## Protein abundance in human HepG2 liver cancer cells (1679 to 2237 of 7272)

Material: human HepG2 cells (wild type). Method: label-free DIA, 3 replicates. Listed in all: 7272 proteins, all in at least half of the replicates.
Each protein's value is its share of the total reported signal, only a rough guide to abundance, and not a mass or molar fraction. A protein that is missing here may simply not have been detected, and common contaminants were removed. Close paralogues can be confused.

Symbol,Protein name,Amount (ppm)
SULT1A4,Sulfotransferase,81
PDE12,"2',5'-phosphodiesterase 12",81
OGFR,Opioid growth factor receptor,81
SLX9,Ribosome biogenesis protein SLX9 homolog,81
APLP2,Amyloid beta precursor like protein 2,81
UBA6,Ubiquitin-like modifier-activating enzyme 6,81
MCM6,DNA replication licensing factor MCM6,81
STRN3,Striatin-3,80
EXOSC4,Exosome complex component RRP41,80
TXN2,"Thioredoxin, mitochondrial",80
SRPK1,SRSF protein kinase 1,80
RHOT2,Mitochondrial Rho GTPase 2,80
PPP6C,Serine/threonine-protein phosphatase 6 catalytic subunit,80
CFDP1,Craniofacial development protein 1,80
SRPRA,Signal recognition particle receptor subunit alpha,80
PBK,Lymphokine-activated killer T-cell-originated protein kinase,80
UQCC2,Ubiquinol-cytochrome c reductase complex assembly factor 2,80
SDCBP,Syntenin-1,80
STK26,Serine/threonine-protein kinase 26,80
PUS7,Pseudouridylate synthase 7 homolog,80
TOMM5,Mitochondrial import receptor subunit TOM5 homolog,79
LANCL1,Glutathione S-transferase LANCL1,79
CAST,Calpastatin,79
SMC1A,Structural maintenance of chromosomes protein 1A,79
IL1RN,Interleukin-1 receptor antagonist protein,79
MRPL39,Large ribosomal subunit protein mL39,79
C4A,Complement C4-A,79
PUS1,Pseudouridylate synthase 1 homolog,79
RAVER1,Ribonucleoprotein PTB-binding 1,79
PRPF38A,Pre-mRNA-splicing factor 38A,79
DIS3,Exosome complex exonuclease RRP44,79
PSMB5,Proteasome subunit beta type-5,79
GADD45GIP1,Large ribosomal subunit protein mL64,79
SHTN1,Shootin-1,78
MRPL27,Large ribosomal subunit protein bL27m,78
ARHGAP1,Rho GTPase-activating protein 1,78
AASDHPPT,L-aminoadipate-semialdehyde dehydrogenase-phosphopantetheinyl transferase,78
MRPL51,Large ribosomal subunit protein mL51,78
ADPRS,ADP-ribosylhydrolase ARH3,78
MRPL9,Large ribosomal subunit protein bL9m,78
PITPNB,Phosphatidylinositol transfer protein beta isoform,78
CHERP,Calcium homeostasis endoplasmic reticulum protein,78
ENAH,Protein enabled homolog,78
KIF4A,Chromosome-associated kinesin KIF4A,78
SORBS2,Sorbin and SH3 domain-containing protein 2,78
ADK,Adenosine kinase,77
DFFA,DNA fragmentation factor subunit alpha,77
RPA1,Replication protein A 70 kDa DNA-binding subunit,77
FN3KRP,Ketosamine-3-kinase,77
HCFC1,Host cell factor 1,77
LIG3,DNA ligase 3,77
SF3B6,Splicing factor 3B subunit 6,77
NHSL1,NHS-like protein 1,77
PNO1,RNA-binding protein PNO1,77
RAB14,Ras-related protein Rab-14,77
RAB21,Ras-related protein Rab-21,77
DNAAF10,Dynein axonemal assembly factor 10,77
SLC25A13,"Electrogenic aspartate/glutamate antiporter SLC25A13, mitochondrial",77
SUPT5H,Transcription elongation factor SPT5,77
PGM2,Phosphopentomutase,77
GATAD2A,Transcriptional repressor p66-alpha,77
HDGFL2,Hepatoma-derived growth factor-related protein 2,76
SALL1,Sal-like protein 1,76
TRIM47,E3 ubiquitin-protein ligase TRIM47,76
RBM42,RNA-binding protein 42,76
EFHD2,EF-hand domain-containing protein D2,76
CDK6,Cyclin-dependent kinase 6,76
GOLGB1,Golgin subfamily B member 1,76
ATP6V1F,V-type proton ATPase subunit F,76
CSNK2A2,Casein kinase II subunit alpha',76
GIGYF2,GRB10-interacting GYF protein 2,76
PTPA,Serine/threonine-protein phosphatase 2A activator,76
UGT2A3,UDP-glucuronosyltransferase 2A3,76
COX20,"Cytochrome c oxidase assembly protein COX20, mitochondrial",76
NID1,Nidogen-1,76
EPB41L2,Band 4.1-like protein 2,76
MCTS1,Malignant T-cell-amplified sequence 1,76
SUCLA2,"Succinate--CoA ligase [ADP-forming] subunit beta, mitochondrial",76
IRGQ,Immunity-related GTPase family Q protein,76
BUD31,Protein BUD31 homolog,76
MRPS22,Small ribosomal subunit protein mS22,75
APP,Amyloid-beta precursor protein,75
PFN2,Profilin-2,75
COA7,Cytochrome c oxidase assembly factor 7,75
UTP18,U3 small nucleolar RNA-associated protein 18 homolog,75
FDX1,"Adrenodoxin, mitochondrial",75
TIGAR,"Fructose-2,6-bisphosphatase TIGAR",75
GLYR1,Cytokine-like nuclear factor N-PAC,75
ANP32E,Acidic leucine-rich nuclear phosphoprotein 32 family member E,75
DECR2,"Peroxisomal 2,4-dienoyl-CoA reductase [(3E)-enoyl-CoA-producing]",75
NCBP2,Nuclear cap-binding protein subunit 2,75
CPSF7,Cleavage and polyadenylation specificity factor subunit 7,75
ABI1,Abl interactor 1,75
ZMPSTE24,CAAX prenyl protease 1 homolog,75
NUP54,Nucleoporin p54,74
PRPF31,U4/U6 small nuclear ribonucleoprotein Prp31,74
BYSL,Bystin,74
SHMT1,"Serine hydroxymethyltransferase, cytosolic",74
HGD,"Homogentisate 1,2-dioxygenase",74
VASN,Vasorin,74
NUP107,Nuclear pore complex protein Nup107,74
DLGAP5,Disks large-associated protein 5,74
TPMT,Thiopurine S-methyltransferase,74
ARHGAP18,Rho GTPase-activating protein 18,74
SMARCA1,SWI/SNF-related matrix-associated actin-dependent regulator of chromatin subfamily A member 1,74
MRPS25,Small ribosomal subunit protein mS25,74
NIP7,60S ribosome subunit biogenesis protein NIP7 homolog,74
FKBP9,Peptidyl-prolyl cis-trans isomerase FKBP9,74
MAOB,Amine oxidase [flavin-containing] B,73
TPD52,Tumor protein D52,73
TIMM44,Mitochondrial import inner membrane translocase subunit TIM44,73
SNRNP40,U5 small nuclear ribonucleoprotein 40 kDa protein,73
ACADVL,"Very long-chain specific acyl-CoA dehydrogenase, mitochondrial",73
UFD1,Ubiquitin recognition factor in ER-associated degradation protein 1,73
ARFIP1,Arfaptin-1,73
SSR2,Translocon-associated protein subunit beta,73
HMOX2,Heme oxygenase 2,73
DNTTIP2,Deoxynucleotidyltransferase terminal-interacting protein 2,73
RBM10,RNA-binding protein 10,73
CKAP5,Cytoskeleton-associated protein 5,73
NOMO1,BOS complex subunit NOMO1,73
CHCHD1,Small ribosomal subunit protein mS37,73
LITAF,Lipopolysaccharide-induced tumor necrosis factor-alpha factor,73
TES,Testin,73
LGALS3BP,Galectin-3-binding protein,73
TP53RK,EKC/KEOPS complex subunit TP53RK,73
ASRGL1,Isoaspartyl peptidase/L-asparaginase,73
MRTO4,mRNA turnover protein 4 homolog,73
MAVS,Mitochondrial antiviral-signaling protein,73
PKLR,Pyruvate kinase PKLR,73
PBXIP1,Pre-B-cell leukemia transcription factor-interacting protein 1,73
NAXE,NAD(P)H-hydrate epimerase,73
NHP2,H/ACA ribonucleoprotein complex subunit 2,73
TAF10,Transcription initiation factor TFIID subunit 10,72
RRP9,U3 small nucleolar RNA-interacting protein 2,72
COMMD6,COMM domain-containing protein 6,72
EIF3J,Eukaryotic translation initiation factor 3 subunit J,72
ATP6V1H,V-type proton ATPase subunit H,72
NDUFA13,NADH dehydrogenase [ubiquinone] 1 alpha subcomplex subunit 13,72
CTSC,Dipeptidyl peptidase 1,72
PSME3IP1,PSME3-interacting protein,72
RFC1,Replication factor C subunit 1,72
LSM14B,Protein LSM14 homolog B,72
GMPPA,Mannose-1-phosphate guanylyltransferase regulatory subunit alpha,72
HEBP1,Heme-binding protein 1,72
RBM25,RNA-binding protein 25,72
KLC4,Kinesin light chain 4,72
PTCD3,Small ribosomal subunit protein mS39,72
PDF,"Peptide deformylase, mitochondrial",72
RAB4A,Ras-related protein Rab-4A,72
PSMD3,26S proteasome non-ATPase regulatory subunit 3,72
ALDH16A1,Aldehyde dehydrogenase family 16 member A1,72
MMAB,Corrinoid adenosyltransferase MMAB,72
EPDR1,Mammalian ependymin-related protein 1,72
BLVRB,Flavin reductase (NADPH),72
LIG1,DNA ligase 1,71
ILVBL,2-hydroxyacyl-CoA lyase 2,71
FLOT2,Flotillin-2,71
RING1,E3 ubiquitin-protein ligase RING1,71
PLA2G12B,Group XIIB secretory phospholipase A2-like protein,71
RAD23A,UV excision repair protein RAD23 homolog A,71
WDR70,WD repeat-containing protein 70,71
LLPH,Protein LLP homolog,71
MPHOSPH10,U3 small nucleolar ribonucleoprotein protein MPP10,71
CTNNBL1,Beta-catenin-like protein 1,71
COPS2,COP9 signalosome complex subunit 2,71
SMARCC1,SWI/SNF complex subunit SMARCC1,71
PEG3,Paternally-expressed gene 3 protein,71
NUDCD2,NudC domain-containing protein 2,71
LARP4,La-related protein 4,71
PPP1CC,Serine/threonine-protein phosphatase PP1-gamma catalytic subunit,71
RRS1,Ribosome biogenesis regulatory protein homolog,71
OCIAD1,OCIA domain-containing protein 1,71
FRG1,Protein FRG1,71
ISCA2,"Iron-sulfur cluster assembly 2 homolog, mitochondrial",71
BCAT1,"Branched-chain-amino-acid aminotransferase, cytosolic",70
IMP4,U3 small nucleolar ribonucleoprotein protein IMP4,70
TBC1D4,TBC1 domain family member 4,70
RBBP9,Serine hydrolase RBBP9,70
ECPAS,Proteasome adapter and scaffold protein ECM29,70
ATP5MF,"ATP synthase F(0) complex subunit f, mitochondrial",70
NAPA,Alpha-soluble NSF attachment protein,70
USP8,Ubiquitin carboxyl-terminal hydrolase 8,70
EHMT1,Histone-lysine N-methyltransferase EHMT1,70
KIFC1,Kinesin-like protein KIFC1,70
SLTM,SAFB-like transcription modulator,70
SPAG9,C-Jun-amino-terminal kinase-interacting protein 4,70
POM121,Nuclear envelope pore membrane protein POM 121,70
UBE2Z,Ubiquitin-conjugating enzyme E2 Z,70
NUP210,Nuclear pore membrane glycoprotein 210,70
NUP93,Nuclear pore complex protein Nup93,69
MRPS15,Small ribosomal subunit protein uS15m,69
CBX1,Chromobox protein homolog 1,69
ERMP1,Endoplasmic reticulum metallopeptidase 1,69
UTP3,Something about silencing protein 10,69
UTP25,U3 small nucleolar RNA-associated protein 25 homolog,69
MRPL28,Large ribosomal subunit protein bL28m,69
BHLHA15,Class A basic helix-loop-helix protein 15,69
GOLGA2,Golgin A2,69
CIRBP,Cold-inducible RNA-binding protein,69
BCL2L1,Bcl-2-like protein 1,69
LIMA1,LIM domain and actin-binding protein 1,69
TUBB1,Tubulin beta-1 chain,69
GCLC,Glutamate--cysteine ligase catalytic subunit,69
TTLL12,Tubulin--tyrosine ligase-like protein 12,69
DNPEP,Aspartyl aminopeptidase,69
MRPL40,Large ribosomal subunit protein mL40,69
ATP5IF1,"ATPase inhibitor, mitochondrial",68
FKBP5,Peptidyl-prolyl cis-trans isomerase FKBP5,68
NTMT1,N-terminal Xaa-Pro-Lys N-methyltransferase 1,68
DHX16,Pre-mRNA-splicing factor ATP-dependent RNA helicase DHX16,68
CSTF2T,Cleavage stimulation factor subunit 2 tau variant,68
C2orf72,Uncharacterized protein C2orf72,68
PFKFB4,"6-phosphofructo-2-kinase/fructose-2,6-bisphosphatase 4",68
DNAJA2,DnaJ homolog subfamily A member 2,68
TBC1D13,TBC1 domain family member 13,68
TOM1,Target of Myb1 membrane trafficking protein,68
CORO7,Coronin-7,68
NUP35,Nucleoporin NUP35,68
KIF2C,Kinesin-like protein KIF2C,68
AASS,"Alpha-aminoadipic semialdehyde synthase, mitochondrial",68
NDUFB8,"NADH dehydrogenase [ubiquinone] 1 beta subcomplex subunit 8, mitochondrial",68
PCLAF,PCNA-associated factor,68
CYFIP1,Cytoplasmic FMR1-interacting protein 1,67
ATG16L1,Autophagy-related protein 16-1,67
GOSR1,Golgi SNAP receptor complex member 1,67
MRPL21,Large ribosomal subunit protein bL21m,67
XRCC1,DNA repair protein XRCC1,67
TMED5,Transmembrane emp24 domain-containing protein 5,67
GEMIN5,Gem-associated protein 5,67
METTL1,tRNA (guanine-N(7)-)-methyltransferase,67
PSMG1,Proteasome assembly chaperone 1,67
CRNKL1,Crooked neck-like protein 1,67
NAT10,RNA cytidine acetyltransferase,67
MTR,Methionine synthase,67
FNDC3B,Fibronectin type III domain-containing protein 3B,67
MCEE,"Methylmalonyl-CoA epimerase, mitochondrial",67
ENO3,Beta-enolase,67
DDX52,Probable ATP-dependent RNA helicase DDX52,67
PMVK,Phosphomevalonate kinase,67
CEP43,Centrosomal protein 43,67
UBAP2L,Ubiquitin-associated protein 2-like,67
MRE11,Double-strand break repair protein MRE11,67
OSTF1,Osteoclast-stimulating factor 1,67
GTF2F2,General transcription factor IIF subunit 2,67
RRM1,Ribonucleoside-diphosphate reductase large subunit,66
NIT2,Omega-amidase NIT2,66
MAP4K4,non-specific serine/threonine protein kinase,66
NUCB2,Nucleobindin-2,66
HMBS,Porphobilinogen deaminase,66
CAD,Multifunctional protein CAD,66
SDF2,Stromal cell-derived factor 2,66
PVR,Poliovirus receptor,66
CPSF2,Cleavage and polyadenylation specificity factor subunit 2,66
CD2BP2,CD2 antigen cytoplasmic tail-binding protein 2,66
PPP2R5D,Serine/threonine-protein phosphatase 2A 56 kDa regulatory subunit delta isoform,66
RAB18,Ras-related protein Rab-18,66
RPN2,Dolichyl-diphosphooligosaccharide--protein glycosyltransferase subunit 2,66
NCAPD2,Condensin complex subunit 1,66
TBL2,Transducin beta-like protein 2,66
EIF4ENIF1,Eukaryotic translation initiation factor 4E transporter,66
COPS3,COP9 signalosome complex subunit 3,65
SNAP23,Synaptosomal-associated protein 23,65
MRPS2,Small ribosomal subunit protein uS2m,65
ALAD,Delta-aminolevulinic acid dehydratase,65
MGST1,Microsomal glutathione S-transferase 1,65
SAR1A,Small COPII coat GTPase SAR1A,65
HS2ST1,Heparan sulfate 2-O-sulfotransferase 1,65
GNG5,Guanine nucleotide-binding protein G(I)/G(S)/G(O) subunit gamma-5,65
WNK1,Serine/threonine-protein kinase WNK1,65
ESF1,ESF1 homolog,65
SLC39A4,Zinc transporter ZIP4,65
HEXIM1,Protein HEXIM1,65
GNPDA1,Glucosamine-6-phosphate deaminase 1,65
DNAJC19,Mitochondrial import inner membrane translocase subunit TIM14,65
MVP,Major vault protein,65
RNF114,E3 ubiquitin-protein ligase RNF114,65
KPNA6,Importin subunit alpha-7,65
KLC1,Kinesin light chain 1,65
NDUFB7,NADH dehydrogenase [ubiquinone] 1 beta subcomplex subunit 7,65
MRPS6,Small ribosomal subunit protein bS6m,65
IDH3B,"Isocitrate dehydrogenase [NAD] subunit beta, mitochondrial",65
GAS2,Growth arrest-specific protein 2,64
ZFYVE19,Abscission/NoCut checkpoint regulator,64
HNRNPLL,Heterogeneous nuclear ribonucleoprotein L-like,64
SQOR,"Sulfide:quinone oxidoreductase, mitochondrial",64
TMCO1,Calcium load-activated calcium channel,64
NDUFC2,NADH dehydrogenase [ubiquinone] 1 subunit C2,64
PRPSAP1,Phosphoribosyl pyrophosphate synthase-associated protein 1,64
LAS1L,Ribosomal biogenesis protein LAS1L,64
SLC25A24,Mitochondrial adenyl nucleotide antiporter SLC25A24,64
CPT1A,"Carnitine O-palmitoyltransferase 1, liver isoform",64
CASP7,Caspase-7,64
TSR1,Pre-rRNA-processing protein TSR1 homolog,64
FKBP8,Peptidyl-prolyl cis-trans isomerase FKBP8,64
ZC3HAV1,Zinc finger CCCH-type antiviral protein 1,64
DHX8,ATP-dependent RNA helicase DHX8,64
CHMP6,Charged multivesicular body protein 6,64
CSNK2A1,Casein kinase II subunit alpha,63
PIP4P1,"Type 1 phosphatidylinositol 4,5-bisphosphate 4-phosphatase",63
KIF11,Kinesin-like protein KIF11,63
ASXL1,Polycomb group protein ASXL1,63
DDAH2,Putative hydrolase DDAH2,63
GAA,Lysosomal alpha-glucosidase,63
DYNC1LI2,Cytoplasmic dynein 1 light intermediate chain 2,63
DNAJB4,DnaJ homolog subfamily B member 4,63
GCDH,"Glutaryl-CoA dehydrogenase, mitochondrial",63
QNG1,Queuosine 5'-phosphate N-glycosylase/hydrolase,63
MACROH2A2,Core histone macro-H2A.2,63
ASL,Argininosuccinate lyase,63
TIMM50,Mitochondrial import inner membrane translocase subunit TIM50,63
GPS1,COP9 signalosome complex subunit 1,63
ADH4,All-trans-retinol dehydrogenase [NAD(+)] ADH4,63
CKS1B,Cyclin-dependent kinases regulatory subunit 1,63
AUH,"Methylglutaconyl-CoA hydratase, mitochondrial",63
EMC8,ER membrane protein complex subunit 8,63
PDHX,"Pyruvate dehydrogenase protein X component, mitochondrial",63
HPRT1,Hypoxanthine-guanine phosphoribosyltransferase,63
SEPHS1,"Selenide, water dikinase 1",63
FAM50A,Protein FAM50A,63
AJUBA,LIM domain-containing protein ajuba,63
MRPL33,Large ribosomal subunit protein bL33m,62
TASOR2,Transcription activation suppressor family member 2,62
ISCU,Iron-sulfur cluster assembly enzyme ISCU,62
BLZF1,Golgin-45,62
VPS35,Vacuolar protein sorting-associated protein 35,62
CEMIP2,Cell surface hyaluronidase CEMIP2,62
ALG2,"Alpha-1,3/1,6-mannosyltransferase ALG2",62
TMEM214,Transmembrane protein 214,62
UBQLN2,Ubiquilin-2,62
C11orf54,Ester hydrolase C11orf54,62
BPHL,Serine hydrolase BPHL,61
HSP90AB4P,Putative heat shock protein HSP 90-beta 4,61
CRK,Adapter molecule crk,61
H2BC18/H2BC9,Histone H2B type 2-F,61
MRPS18A,Large ribosomal subunit protein mL66,61
MARS2,"Methionine--tRNA ligase, mitochondrial",61
ABT1,Activator of basal transcription 1,61
AATF,Protein AATF,61
ARPC1A,Actin-related protein 2/3 complex subunit 1A,61
POLR2K,"DNA-directed RNA polymerases I, II, and III subunit RPABC4",61
RNF181,E3 ubiquitin-protein ligase RNF181,61
PSIP1,PC4 and SFRS1-interacting protein,61
PRPF8,Pre-mRNA-processing-splicing factor 8,61
ZNRF3,E3 ubiquitin-protein ligase ZNRF3,61
AKAP1,"A-kinase anchor protein 1, mitochondrial",61
PDCD6,Programmed cell death protein 6,60
NDUFB6,NADH dehydrogenase [ubiquinone] 1 beta subcomplex subunit 6,60
WDR18,WD repeat-containing protein 18,60
ELOC,Elongin-C,60
MRPL38,Large ribosomal subunit protein mL38,60
TFAP4,Transcription factor AP-4,60
UFL1,E3 UFM1-protein ligase 1,60
EGFR,Epidermal growth factor receptor,60
ASNS,Asparagine synthetase [glutamine-hydrolyzing],60
MRPL3,Large ribosomal subunit protein uL3m,60
GTF2B,Transcription initiation factor IIB,60
SURF6,Surfeit locus protein 6,60
KHK,Ketohexokinase,60
POLR2I,DNA-directed RNA polymerase II subunit RPB9,60
UBL5,Ubiquitin-like protein 5,60
PTGES2,Prostaglandin E synthase 2,60
TBCE,Tubulin-specific chaperone E,60
ARFGAP1,ADP-ribosylation factor GTPase-activating protein 1,60
SAMHD1,Deoxynucleoside triphosphate triphosphohydrolase SAMHD1,60
LYPLA1,Acyl-protein thioesterase 1,60
CCDC137,Coiled-coil domain-containing protein 137,60
CHORDC1,Cysteine and histidine-rich domain-containing protein 1,60
ITPKA,Inositol-trisphosphate 3-kinase A,60
PPFIBP1,Liprin-beta-1,60
STAT1,Signal transducer and activator of transcription 1-alpha/beta,59
MRPL47,Large ribosomal subunit protein uL29m,59
SPAG7,Sperm-associated antigen 7,59
CIAO2A,Cytosolic iron-sulfur assembly component 2A,59
MRPS26,Small ribosomal subunit protein mS26,59
ECHDC1,Ethylmalonyl-CoA decarboxylase,59
CHMP4B,Charged multivesicular body protein 4b,59
CSTF1,Cleavage stimulation factor subunit 1,59
PTPRF,Receptor-type tyrosine-protein phosphatase F,59
PIP4K2A,Phosphatidylinositol 5-phosphate 4-kinase type-2 alpha,59
CLASP2,CLIP-associating protein 2,59
GBE1,"1,4-alpha-glucan-branching enzyme",59
MRPS34,Small ribosomal subunit protein mS34,59
NUFIP2,FMR1-interacting protein NUFIP2,59
IGSF1,Immunoglobulin superfamily member 1,59
IQGAP2,Ras GTPase-activating-like protein IQGAP2,59
STK38,Serine/threonine-protein kinase 38,59
YTHDF2,YTH domain-containing family protein 2,58
AGXT,Alanine--glyoxylate aminotransferase,58
EXOSC2,Exosome complex component RRP4,58
MFF,Mitochondrial fission factor,58
A0A1W2PRB8,Cofactor required for Sp1 transcriptional activation subunit 6,58
CNOT1,CCR4-NOT transcription complex subunit 1,58
XPO7,Exportin-7,58
CDC42EP4,Cdc42 effector protein 4,58
LSG1,Large subunit GTPase 1 homolog,58
PREB,Guanine nucleotide-exchange factor SEC12,58
PTMS,Parathymosin,58
DIDO1,Death-inducer obliterator 1,58
MAP2K2,Dual specificity mitogen-activated protein kinase kinase 2,58
ALDH3A2,Aldehyde dehydrogenase family 3 member A2,58
EHMT2,Histone-lysine N-methyltransferase EHMT2,58
PLOD3,Multifunctional procollagen lysine hydroxylase and glycosyltransferase LH3,58
SF3B4,Splicing factor 3B subunit 4,58
NPLOC4,Nuclear protein localization protein 4 homolog,58
TBCC,Tubulin-specific chaperone C,58
DLGAP4,Disks large-associated protein 4,58
MYBBP1A,Myb-binding protein 1A,58
TSR2,Pre-rRNA-processing protein TSR2 homolog,57
PASK,PAS domain-containing serine/threonine-protein kinase,57
MARCKSL1,MARCKS-related protein,57
PRP4K,Serine/threonine-protein kinase PRP4 homolog,57
AMFR,E3 ubiquitin-protein ligase AMFR,57
NSA2,Ribosome biogenesis protein NSA2 homolog,57
RBM19,Probable RNA-binding protein 19,57
MAGOHB,Protein mago nashi homolog 2,57
CERS2,Ceramide synthase 2,57
AP3B1,AP-3 complex subunit beta-1,57
ATG3,Ubiquitin-like-conjugating enzyme ATG3,57
BCAS2,Pre-mRNA-splicing factor SPF27,57
SFXN2,Sideroflexin-2,57
COPS8,COP9 signalosome complex subunit 8,57
POLR1G,DNA-directed RNA polymerase I subunit RPA34,57
GMPR2,GMP reductase 2,57
FAM177A1,Protein FAM177A1,57
FILIP1L,Filamin A-interacting protein 1-like,57
SNTB2,Beta-2-syntrophin,57
TRMT11,tRNA (guanine(10)-N(2))-methyltransferase TRMT11,57
CRIP2,Cysteine-rich protein 2,57
COA4,"Cytochrome c oxidase assembly factor 4 homolog, mitochondrial",57
DPH2,2-(3-amino-3-carboxypropyl)histidine synthase subunit 2,57
IRF2BP1,Interferon regulatory factor 2-binding protein 1,57
LYRM4,LYR motif-containing protein 4,57
ASGR2,Asialoglycoprotein receptor 2,57
CDC34,Ubiquitin-conjugating enzyme E2 R1,57
CTSL,Procathepsin L,57
RPL26L1,Ribosomal protein uL24-like,57
PAIP1,Polyadenylate-binding protein-interacting protein 1,56
NDUFS3,"NADH dehydrogenase [ubiquinone] iron-sulfur protein 3, mitochondrial",56
KIF13B,Kinesin-like protein KIF13B,56
GPC6,Glypican-6,56
ZNF638,Zinc finger protein 638,56
EIF4G3,Eukaryotic translation initiation factor 4 gamma 3,56
C8orf82,UPF0598 protein C8orf82,56
HNRNPCL1/HNRNPCL3/HNRNPCL4,Heterogeneous nuclear ribonucleoprotein C-like 1,56
MAGED2,Melanoma-associated antigen D2,56
EMD,Emerin,56
WDR43,WD repeat-containing protein 43,56
ITGAV,Integrin alpha-V,56
DNM1L,Dynamin-1-like protein,56
CEP131,Centrosomal protein of 131 kDa,56
PRPF4,U4/U6 small nuclear ribonucleoprotein Prp4,56
SNRPA,U1 small nuclear ribonucleoprotein A,56
TRUB1,Pseudouridylate synthase TRUB1,56
WASF2,Actin-binding protein WASF2,56
THOC7,THO complex subunit 7,56
TUBA1A,Tubulin alpha-1A chain,56
BID,BH3-interacting domain death agonist,56
WDFY1,WD repeat and FYVE domain-containing protein 1,56
EIF3G,Eukaryotic translation initiation factor 3 subunit G,56
SFT2D3,Vesicle transport protein SFT2C,56
ARFGAP2,ADP-ribosylation factor GTPase-activating protein 2,56
PPP1R12A,Protein phosphatase 1 regulatory subunit 12A,55
HS1BP3,HCLS1-binding protein 3,55
DPY30,Protein dpy-30 homolog,55
ARFGAP3,ADP-ribosylation factor GTPase-activating protein 3,55
CHCHD10,"Coiled-coil-helix-coiled-coil-helix domain-containing protein 10, mitochondrial",55
MBD3,Methyl-CpG-binding domain protein 3,55
RDX,Radixin,55
AUP1,Lipid droplet-regulating VLDL assembly factor AUP1,55
ELAC2,Zinc phosphodiesterase ELAC protein 2,55
MRPS10,Small ribosomal subunit protein uS10m,55
PIEZO1,Piezo-type mechanosensitive ion channel component 1,55
LAMTOR2,Ragulator complex protein LAMTOR2,55
PRMT1,Protein arginine N-methyltransferase 1,55
EIF2B2,Translation initiation factor eIF2B subunit beta,55
CDC73,Parafibromin,55
POLD2,DNA polymerase delta subunit 2,55
SMNDC1,Survival of motor neuron-related-splicing factor 30,55
CMBL,Carboxymethylenebutenolidase homolog,55
CLPP,"ATP-dependent Clp protease proteolytic subunit, mitochondrial",55
CHLSN,Protein cholesin,55
ACACA,Acetyl-CoA carboxylase 1,55
GNPNAT1,Glucosamine 6-phosphate N-acetyltransferase,55
PRNP,Major prion protein,55
KLC2,Kinesin light chain 2,55
ESPN,Espin,55
DIABLO,Diablo IAP-binding mitochondrial protein,55
UTP14A,U3 small nucleolar RNA-associated protein 14 homolog A,55
LARP1,La-related protein 1,55
CDKN2AIPNL,CDKN2AIP N-terminal-like protein,55
GLMN,Glomulin,54
LAPTM4A,Lysosomal-associated transmembrane protein 4A,54
COMMD3,COMM domain-containing protein 3,54
ARF4,ADP-ribosylation factor 4,54
OS9,Protein OS-9,54
ARL3,ADP-ribosylation factor-like protein 3,54
CHST13,Carbohydrate sulfotransferase 13,54
RAP1A,Ras-related protein Rap-1A,54
SYNJ2BP-COX16,"Cytochrome c oxidase assembly protein COX16 homolog, mitochondrial",54
SRXN1,Sulfiredoxin-1,54
EIF4EBP1,Eukaryotic translation initiation factor 4E-binding protein 1,54
BMS1,Ribosome biogenesis protein BMS1 homolog,54
ABHD10,"Palmitoyl-protein thioesterase ABHD10, mitochondrial",54
UBR7,Putative E3 ubiquitin-protein ligase UBR7,54
WDR12,Ribosome biogenesis protein WDR12,54
NCAPH,Condensin complex subunit 2,54
UBL4A,Ubiquitin-like protein 4A,54
SEPHS2,"Selenide, water dikinase 2",54
AP3S1,AP-3 complex subunit sigma-1,54
LAMTOR5,Ragulator complex protein LAMTOR5,54
CETN2,Centrin-2,54
LTV1,Protein LTV1 homolog,54
NUDT8,Mitochondrial coenzyme A diphosphatase NUDT8,54
TOMM7,Mitochondrial import receptor subunit TOM7 homolog,54
PNKP,Bifunctional polynucleotide phosphatase/kinase,54
MGME1,Mitochondrial genome maintenance exonuclease 1,54
UBXN4,UBX domain-containing protein 4,54
VPS26A,Vacuolar protein sorting-associated protein 26A,54
DIS3L2,DIS3-like exonuclease 2,54
ZNF598,E3 ubiquitin-protein ligase ZNF598,54
IGF1R,Insulin-like growth factor 1 receptor,54
PURA,Transcriptional activator protein Pur-alpha,54
PRPS2,Ribose-phosphate pyrophosphokinase 2,54
AKAP8L,A-kinase anchor protein 8-like,53
MIA3,Transport and Golgi organization protein 1 homolog,53
MRPS27,Small ribosomal subunit protein mS27,53
EXOSC1,Exosome complex component CSL4,53
BCKDHA,"2-oxoisovalerate dehydrogenase subunit alpha, mitochondrial",53
TP53I3,Quinone oxidoreductase PIG3,53
SMC3,Structural maintenance of chromosomes protein 3,53
GUK1,Guanylate kinase,53
NIPSNAP2,Protein NipSnap homolog 2,53
ARMC1,Armadillo repeat-containing protein 1,53
TERF2IP,Telomeric repeat-binding factor 2-interacting protein 1,53
MAN2B1,Lysosomal alpha-mannosidase,53
RHOG,Rho-related GTP-binding protein RhoG,53
GTF2F1,General transcription factor IIF subunit 1,53
THOC1,THO complex subunit 1,53
SERPINF1,Pigment epithelium-derived factor,53
IMP3,U3 small nucleolar ribonucleoprotein protein IMP3,53
HMGA2,High mobility group protein HMGI-C,53
PHF6,PHD finger protein 6,53
SGSH,N-sulphoglucosamine sulphohydrolase,53
SORBS3,Vinexin,53
RBM15,RNA-binding protein 15,53
HEATR1,HEAT repeat-containing protein 1,53
DDX50,ATP-dependent RNA helicase DDX50,53
TRAPPC3,Trafficking protein particle complex subunit 3,53
PTP4A1,Protein tyrosine phosphatase type IVA 1,53
UBLCP1,Ubiquitin-like domain-containing CTD phosphatase 1,53
EXOSC3,Exosome complex component RRP40,53
DNAJC11,DnaJ homolog subfamily C member 11,53
THUMPD3,tRNA (guanine(6)-N(2))-methyltransferase THUMP3,53
DAP3,Small ribosomal subunit protein mS29,53
DOHH,Deoxyhypusine hydroxylase,53
CTNNBIP1,Beta-catenin-interacting protein 1,53
MYH14,Myosin-14,53
HMGCL,"Hydroxymethylglutaryl-CoA lyase, mitochondrial",52